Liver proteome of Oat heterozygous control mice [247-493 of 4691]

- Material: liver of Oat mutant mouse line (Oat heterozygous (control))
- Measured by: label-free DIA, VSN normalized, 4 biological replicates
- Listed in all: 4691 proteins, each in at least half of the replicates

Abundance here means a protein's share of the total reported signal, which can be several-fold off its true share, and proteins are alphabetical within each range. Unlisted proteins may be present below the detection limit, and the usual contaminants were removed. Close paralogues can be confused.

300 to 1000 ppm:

| symbol | name |
| --- | --- |
| Aass | Alpha-aminoadipic semialdehyde synthase, mitochondrial |
| Abat | 4-aminobutyrate aminotransferase, mitochondrial |
| Abcd2 | ATP-binding cassette sub-family D member 2 |
| Abcd3 | ATP-binding cassette sub-family D member 3 |
| Abhd14b | Putative protein-lysine deacylase ABHD14B |
| Acaa1b | 3-ketoacyl-CoA thiolase B, peroxisomal |
| Acad11 | Acyl-CoA dehydrogenase family member 11 |
| Acly | ATP-citrate synthase |
| Acox2 | Peroxisomal acyl-coenzyme A oxidase 2 |
| Acsf2 | Medium-chain acyl-CoA ligase ACSF2, mitochondrial |
| Actbl2 | Beta-actin-like protein 2 |
| Actn4 | Alpha-actinin-4 |
| Actr2 | Actin-related protein 2 |
| Actr3 | Actin-related protein 3 |
| Adh5 | Alcohol dehydrogenase class-3 |
| Adk | Adenosine kinase |
| Afp | Alpha-fetoprotein |
| Agxt2 | Alanine--glyoxylate aminotransferase 2, mitochondrial |
| Ahsg | Alpha-2-HS-glycoprotein |
| Ak2 | Adenylate kinase 2, mitochondrial |
| Akr1a1 | Aldo-keto reductase family 1 member A1 |
| Akr1c14 | 3-alpha-hydroxysteroid dehydrogenase type 1 |
| Akr1c6 | Estradiol 17 beta-dehydrogenase 5 |
| Akr1d1 | Aldo-keto reductase family 1 member D1 |
| Alad | Delta-aminolevulinic acid dehydratase |
| Aldh3a2 | Aldehyde dehydrogenase family 3 member A2 |
| Amdhd1 | Probable imidazolonepropionase |
| Anxa2 | Annexin A2 |
| Aox3 | Aldehyde oxidase 3 |
| Ap2a2 | AP-2 complex subunit alpha-2 |
| Apoa4 | Apolipoprotein A-IV |
| Apob | Apolipoprotein B-100 |
| Arf2 | ADP-ribosylation factor 2 |
| Arhgdia | Rho GDP-dissociation inhibitor 1 |
| Atic | Bifunctional purine biosynthesis protein ATIC |
| Atp2a2 | Sarcoplasmic/endoplasmic reticulum calcium ATPase 2 |
| Atp5f1d | ATP synthase F(1) complex subunit delta, mitochondrial |
| Atp5me | ATP synthase F(0) complex subunit e, mitochondrial |
| Atp5mf | ATP synthase F(0) complex subunit f, mitochondrial |
| Atp5pb | ATP synthase peripheral stalk subunit b, mitochondrial |
| Atp5pd | ATP synthase peripheral stalk subunit d, mitochondrial |
| Bbox1 | Gamma-butyrobetaine dioxygenase |
| Blvrb | Flavin reductase (NADPH) |
| Bsg | Basigin |
| Cand1 | Cullin-associated NEDD8-dissociated protein 1 |
| Cbs | Cystathionine beta-synthase |
| Cct2 | T-complex protein 1 subunit beta |
| Cct3 | T-complex protein 1 subunit gamma |
| Ces1 | Liver carboxylesterase 1 |
| Ces2a | Pyrethroid hydrolase Ces2a |
| Chdh | Choline dehydrogenase, mitochondrial |
| Cluh | Clustered mitochondria protein homolog |
| Copa | Coatomer subunit alpha |
| Copb1 | Coatomer subunit beta |
| Copb2 | Coatomer subunit beta' |
| Cox4i1 | Cytochrome c oxidase subunit 4 isoform 1, mitochondrial |
| Cox5a | Cytochrome c oxidase subunit 5A, mitochondrial |
| Cox5b | Cytochrome c oxidase subunit 5B, mitochondrial |
| Cpox | Oxygen-dependent coproporphyrinogen-III oxidase, mitochondrial |
| Cth | Cystathionine gamma-lyase |
| Ctsd | Cathepsin D |
| Cyc1 | Cytochrome c1, heme protein, mitochondrial |
| Cycs | Cytochrome c, somatic |
| Cyp2a12 | Cytochrome P450 2A12 |
| Cyp2d10 | Cytochrome P450 2D10 |
| Cyp4a14 | Cytochrome P450 4A14 |
| Dars1 | Aspartate--tRNA ligase, cytoplasmic |
| Decr2 | Peroxisomal 2,4-dienoyl-CoA reductase [(3E)-enoyl-CoA-producing] |
| Dhrs1 | Dehydrogenase/reductase SDR family member 1 |
| Dhrs4 | Dehydrogenase/reductase SDR family member 4 |
| Dld | Dihydrolipoyl dehydrogenase, mitochondrial |
| Dlst | Dihydrolipoyllysine-residue succinyltransferase component of 2-oxoglutarate dehydrogenase complex, mitochondrial |
| Dpyd | Dihydropyrimidine dehydrogenase [NADP(+)] |
| Dpys | Dihydropyrimidinase |
| Dync1h1 | Cytoplasmic dynein 1 heavy chain 1 |
| Ech1 | Delta(3,5)-Delta(2,4)-dienoyl-CoA isomerase, mitochondrial |
| Echdc2 | Enoyl-CoA hydratase domain-containing protein 2, mitochondrial |
| Eci2 | Enoyl-CoA delta isomerase 2 |
| Eef1d | Elongation factor 1-delta |
| Eif2s1 | Eukaryotic translation initiation factor 2 subunit 1 |
| Eif3a | Eukaryotic translation initiation factor 3 subunit A |
| Eif4a1 | Eukaryotic initiation factor 4A-I |
| Eif4g1 | Eukaryotic translation initiation factor 4 gamma 1 |
| Eif5a | Eukaryotic translation initiation factor 5A-1 |
| Ephx1 | Epoxide hydrolase 1 |
| Eprs1 | Bifunctional glutamate/proline--tRNA ligase |
| Erap1 | Endoplasmic reticulum aminopeptidase 1 |
| Esd | S-formylglutathione hydrolase |
| Fasn | Fatty acid synthase |
| Fga | Fibrinogen alpha chain |
| Fgb | Fibrinogen beta chain |
| Fgg | Fibrinogen gamma chain |
| Flna | Filamin-A |
| Flnb | Filamin-B |
| Fmo5 | Flavin-containing monooxygenase 5 |
| Fn1 | Fibronectin |
| Gcdh | Glutaryl-CoA dehydrogenase, mitochondrial |
| Gclc | Glutamate--cysteine ligase catalytic subunit |
| Gk | Glycerol kinase |
| Glo1 | Lactoylglutathione lyase |
| Glul | Glutamine synthetase |
| Gm20390 | Nucleoside diphosphate kinase |
| Gpd2 | Glycerol-3-phosphate dehydrogenase, mitochondrial |
| Gpi | Glucose-6-phosphate isomerase |
| Gsta3 | Glutathione S-transferase A3 |
| Gstk1 | Glutathione S-transferase kappa 1 |
| Gstp1 | Glutathione S-transferase P 1 |
| Gstt1 | Glutathione S-transferase theta-1 |
| H1-2 | Histone H1.2 |
| H1-4 | Histone H1.4 |
| H1-5 | Histone H1.5 |
| H6pd | GDH/6PGL endoplasmic bifunctional protein |
| Hacl1 | 2-hydroxyacyl-CoA lyase 1 |
| Hbb-b1 | Hemoglobin subunit beta-1 |
| Hibadh | 3-hydroxyisobutyrate dehydrogenase, mitochondrial |
| Hint1 | Adenosine 5'-monophosphoramidase HINT1 |
| Hmgcl | Hydroxymethylglutaryl-CoA lyase, mitochondrial |
| Hnrnpa3 | Heterogeneous nuclear ribonucleoprotein A3 |
| Hnrnpm | Heterogeneous nuclear ribonucleoprotein M |
| Hnrnpu | Heterogeneous nuclear ribonucleoprotein U |
| Hpx | Hemopexin |
| Hsd17b10 | 3-hydroxyacyl-CoA dehydrogenase type-2 |
| Hsd3b3 | 3 beta-hydroxysteroid dehydrogenase/Delta 5-->4-isomerase type 3 |
| Hspa4 | Heat shock 70 kDa protein 4 |
| Iigp1 | Interferon-inducible GTPase 1 |
| Immt | MICOS complex subunit Mic60 |
| Itih2 | Inter-alpha-trypsin inhibitor heavy chain H2 |
| Khsrp | Far upstream element-binding protein 2 |
| Kpnb1 | Importin subunit beta-1 |
| Lgals9 | Galectin-9 |
| Lman1 | Protein ERGIC-53 |
| Lmna | Prelamin-A/C |
| Lmnb1 | Lamin-B1 |
| Lonp1 | Lon protease homolog, mitochondrial |
| Lrp1 | Prolow-density lipoprotein receptor-related protein 1 |
| Lrpprc | Leucine-rich PPR motif-containing protein, mitochondrial |
| Lrrc59 | Leucine-rich repeat-containing protein 59 |
| Lta4h | Leukotriene A-4 hydrolase |
| Mccc1 | Methylcrotonoyl-CoA carboxylase subunit alpha, mitochondrial |
| Mov10 | Putative helicase MOV-10 |
| Mpc2 | Mitochondrial pyruvate carrier 2 |
| Mpst | 3-mercaptopyruvate sulfurtransferase |
| Msra | Mitochondrial peptide methionine sulfoxide reductase |
| Myl6 | Myosin light polypeptide 6 |
| Naca | Nascent polypeptide-associated complex subunit alpha, muscle-specific form |
| Nadk2 | NAD kinase 2, mitochondrial |
| Ndrg2 | Protein NDRG2 |
| Ndufa10 | NADH dehydrogenase [ubiquinone] 1 alpha subcomplex subunit 10, mitochondrial |
| Ndufs2 | NADH dehydrogenase [ubiquinone] iron-sulfur protein 2, mitochondrial |
| Ndufs3 | NADH dehydrogenase [ubiquinone] iron-sulfur protein 3, mitochondrial |
| Ndufv1 | NADH dehydrogenase [ubiquinone] flavoprotein 1, mitochondrial |
| Nipsnap1 | Protein NipSnap homolog 1 |
| Nnt | NAD(P) transhydrogenase, mitochondrial |
| Ogdh | 2-oxoglutarate dehydrogenase complex component E1 |
| Pa2g4 | Proliferation-associated protein 2G4 |
| Pabpc1 | Polyadenylate-binding protein 1 |
| Pbld1 | Phenazine biosynthesis-like domain-containing protein 1 |
| Pccb | Propionyl-CoA carboxylase beta chain, mitochondrial |
| Pdha1 | Pyruvate dehydrogenase E1 component subunit alpha, somatic form, mitochondrial |
| Pebp1 | Phosphatidylethanolamine-binding protein 1 |
| Pgam1 | Phosphoglycerate mutase 1 |
| Pkm | Pyruvate kinase PKM |
| Pnp | Purine nucleoside phosphorylase |
| Prdx2 | Peroxiredoxin-2 |
| Prdx4 | Peroxiredoxin-4 |
| Prdx5 | Peroxiredoxin-5, mitochondrial |
| Prkcsh | Glucosidase 2 subunit beta |
| Prodh2 | Hydroxyproline dehydrogenase |
| Psma1 | Proteasome subunit alpha type-1 |
| Psma7 | Proteasome subunit alpha type-7 |
| Psmc3 | 26S proteasome regulatory subunit 6A |
| Psmd2 | 26S proteasome non-ATPase regulatory subunit 2 |
| Pter | N-acetyltaurine hydrolase |
| Pzp | Pregnancy zone protein |
| Qprt | Nicotinate-nucleotide pyrophosphorylase [carboxylating] |
| Rab35 | Ras-related protein Rab-35 |
| Rab7a | Ras-related protein Rab-7a |
| Ran | GTP-binding nuclear protein Ran |
| Rbp1 | Retinol-binding protein 1 |
| Reep6 | Receptor expression-enhancing protein 6 |
| Rnh1 | Ribonuclease inhibitor |
| Rpl10 | Large ribosomal subunit protein uL16 |
| Rpl10a | Large ribosomal subunit protein uL1 |
| Rpl11 | Large ribosomal subunit protein uL5 |
| Rpl12 | Large ribosomal subunit protein uL11 |
| Rpl13a | Large ribosomal subunit protein uL13 |
| Rpl15 | Large ribosomal subunit protein eL15 |
| Rpl17 | Large ribosomal subunit protein uL22 |
| Rpl18a | Large ribosomal subunit protein eL20 |
| Rpl22 | Large ribosomal subunit protein eL22 |
| Rpl23a | Large ribosomal subunit protein uL23 |
| Rpl24 | Large ribosomal subunit protein eL24 |
| Rpl5 | Large ribosomal subunit protein uL18 |
| Rpl8 | Large ribosomal subunit protein uL2 |
| Rplp0 | Large ribosomal subunit protein uL10 |
| Rplp2 | Large ribosomal subunit protein P2 |
| Rps10 | Small ribosomal subunit protein eS10 |
| Rps11 | Small ribosomal subunit protein uS17 |
| Rps19 | Small ribosomal subunit protein eS19 |
| Rps2 | Small ribosomal subunit protein uS5 |
| Rps21 | Small ribosomal subunit protein eS21 |
| Rps25 | Small ribosomal subunit protein eS25 |
| Rps28 | Small ribosomal subunit protein eS28 |
| Rps4x | Small ribosomal subunit protein eS4 |
| Rps7 | Small ribosomal subunit protein eS7 |
| Sdhb | Succinate dehydrogenase [ubiquinone] iron-sulfur subunit, mitochondrial |
| Sec31a | Protein transport protein Sec31A |
| Shmt1 | Serine hydroxymethyltransferase, cytosolic |
| Shmt2 | Serine hydroxymethyltransferase, mitochondrial |
| Slc25a10 | Mitochondrial dicarboxylate carrier |
| Slc25a11 | Mitochondrial 2-oxoglutarate/malate carrier protein |
| Slc25a12 | Electrogenic aspartate/glutamate antiporter SLC25A12, mitochondrial |
| Slc25a4 | ADP/ATP translocase 1 |
| Slc27a5 | Long-chain fatty acid transport protein 5 |
| Spr | Sepiapterin reductase |
| Sqor | Sulfide:quinone oxidoreductase, mitochondrial |
| Ssr4 | Translocon-associated protein subunit delta |
| St13 | Hsc70-interacting protein |
| Stard10 | START domain-containing protein 10 |
| Stt3a | Dolichyl-diphosphooligosaccharide--protein glycosyltransferase subunit STT3A |
| Sucla2 | Succinate--CoA ligase [ADP-forming] subunit beta, mitochondrial |
| Suclg1 | Succinate--CoA ligase [ADP/GDP-forming] subunit alpha, mitochondrial |
| Sult1d1 | Sulfotransferase 1 family member D1 |
| Tcp1 | T-complex protein 1 subunit alpha |
| Tgm2 | Protein-glutamine gamma-glutamyltransferase 2 |
| Tkt | Transketolase |
| Tln1 | Talin-1 |
| Tmt1b | Thiol S-methyltransferase TMT1B |
| Tpi1 | Triosephosphate isomerase |
| Tpm3-rs7 | Tropomyosin 3, related sequence 7 |
| Trim28 | Transcription intermediary factor 1-beta |
| Ttc38 | Tetratricopeptide repeat protein 38 |
| Ttr | Transthyretin |
| Tuba4a | Tubulin alpha-4A chain |
| Tubb5 | Tubulin beta-5 chain |
| Txndc5 | Thioredoxin domain-containing protein 5 |
| Ugt2b17 | UDP-glucuronosyltransferase 2B17 |
| Ugt2b34 | UDP-glucuronosyltransferase |
| Ugt3a2 | UDP-glucuronosyltransferase 3A2 |
| Upb1 | Beta-ureidopropionase |
| Uqcrfs1 | Cytochrome b-c1 complex subunit Rieske, mitochondrial |
| Vars1 | Valine--tRNA ligase |
| Vcl | Vinculin |
| Vdac2 | Non-selective voltage-gated ion channel VDAC2 |
| Vdac3 | Non-selective voltage-gated ion channel VDAC3 |
| Ywhae | 14-3-3 protein epsilon |
| Ywhaz | 14-3-3 protein zeta/delta |